tyms Thymidylate synthase, Danio rerio

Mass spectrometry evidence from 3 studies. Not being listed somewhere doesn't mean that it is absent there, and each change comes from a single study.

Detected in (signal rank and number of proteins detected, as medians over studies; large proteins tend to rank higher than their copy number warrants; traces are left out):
- PAC2 cells — #840 of 6400 (1 study)
- embryo — #2500 of 3800 (1 study)
- larval trunk — #4400 of 6800 (1 study)

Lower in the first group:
- zebrafish PAC2 embryonic cell line cultured cells | day 14 (stationary phase) vs day 8 (exponential phase) | 2.7x (n=4)
- zebrafish PAC2 embryonic cell line cultured cells | day 28 (late stationary phase) vs day 4 (early exponential phase) | 8.8x (n=3)
- zebrafish PAC2 embryonic cell line cultured cells | day 18 (early stationary phase) vs day 7 (mid-exponential phase) | 6.9x (n=3)